XPNPEP3 AMP_N domain-containing protein, Gallus gallus

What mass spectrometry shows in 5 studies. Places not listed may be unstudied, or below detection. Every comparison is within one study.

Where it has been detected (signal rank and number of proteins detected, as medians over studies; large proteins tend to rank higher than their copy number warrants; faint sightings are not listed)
- liver	rank 530 of 5300 (1 study)
- midbrain	rank 560 of 5800 (1 study)
- DT40 cells	rank 2600 of 6100 (1 study)

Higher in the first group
- day 15 vs day 1 of chondrogenic culture — chondrogenic micromass cultures from chicken embryonic limb bud chondroprogenitor cells — 1.7x (n=3)

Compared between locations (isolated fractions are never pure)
- migrasomes (trypsin) vs cell body — Gallus gallus embryo cells — 2.1x higher (n=2)